**Gallus gallus CAPRIN1 (Cytoplasmic activation-proliferation-associated protein 1)**

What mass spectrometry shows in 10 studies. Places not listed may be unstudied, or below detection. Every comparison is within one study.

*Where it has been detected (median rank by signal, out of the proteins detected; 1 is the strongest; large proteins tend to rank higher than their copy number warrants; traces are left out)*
  chondrogenic micromass culture	rank 370 of 5900 (1 study)
  midbrain	rank 370 of 5800 (1 study)
  DT40 cells	rank 370 of 5100 (2 studies, 260 to 480)
  bursa of Fabricius (Gallus gallus with Reticuloendotheliosis virus)	rank 490 of 5600 (1 study)
  brain	rank 760 of 6300 (1 study)
  embryonic fibroblasts	rank 700 of 2300 (1 study)
  skeletal muscle	rank 550 of 1000 (1 study)
  liver	rank 1100 of 3300 (2 studies, 760 to 1400)

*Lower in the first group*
  chondrogenic micromass cultures from chicken embryonic limb bud chondroprogenitor cells | day 15 vs day 1 of chondrogenic culture | 2.1-fold (n=3)
  chondrogenic micromass cultures from chicken embryonic limb bud chondroprogenitor cells | day 6 vs day 1 of chondrogenic culture | 2.5-fold (n=3)

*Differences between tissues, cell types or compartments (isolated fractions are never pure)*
  Gallus gallus embryo cells | migrasomes (collagen) vs cell body | 1.4-fold lower (n=3)
  Gallus gallus embryo cells | migrasomes (trypsin) vs cell body | 1.6-fold lower (n=2)